Title: Chlorocebus sabaeus RNGTT mRNA-capping enzyme

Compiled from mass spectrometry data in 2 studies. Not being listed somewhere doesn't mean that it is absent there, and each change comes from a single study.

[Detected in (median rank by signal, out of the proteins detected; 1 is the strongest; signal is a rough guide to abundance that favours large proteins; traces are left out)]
Vero E6 cells — #2800 of 6100 (1 study)
Vero E6 cells (Chlorocebus sabaeus with Severe acute respiratory syndrome coronavirus 2) — #2800 of 6100 (1 study)
COS-7 cells — #5200 of 7900 (1 study)